== Conserved oligomeric Golgi complex subunit 2 (COG2), Bos taurus ==

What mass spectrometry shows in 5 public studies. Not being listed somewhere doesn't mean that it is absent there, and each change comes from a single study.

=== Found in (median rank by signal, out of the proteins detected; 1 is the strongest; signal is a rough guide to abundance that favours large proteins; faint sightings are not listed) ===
* myoblasts | rank 890 of 4800 (1 study)
* blastocyst | rank 1400 of 2000 (1 study)
* anterior pituitary | rank 2100 of 3800 (1 study)
* granulosa cells | rank 2300 of 4100 (1 study)
* submandibular gland | rank 2200 of 3100 (1 study)